## Tc00.1047053506975.40 Aminoacylase, putative, Trypanosoma cruzi

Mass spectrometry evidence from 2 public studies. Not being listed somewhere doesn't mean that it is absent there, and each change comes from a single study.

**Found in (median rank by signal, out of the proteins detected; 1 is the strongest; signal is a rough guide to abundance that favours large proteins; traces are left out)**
  epimastigotes	no. 240 of 7500 (1 study)
  trypomastigotes	no. 460 of 3400 (1 study)
  cultured cells	no. 370 of 1900 (1 study)
  amastigotes	no. 720 of 4700 (1 study)
  cultured cells	no. 700 of 1900 (1 study)

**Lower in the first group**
  Trypanosoma cruzi CL Brener parasites; amastigote vs epimastigote stage: 3.7× (n=8)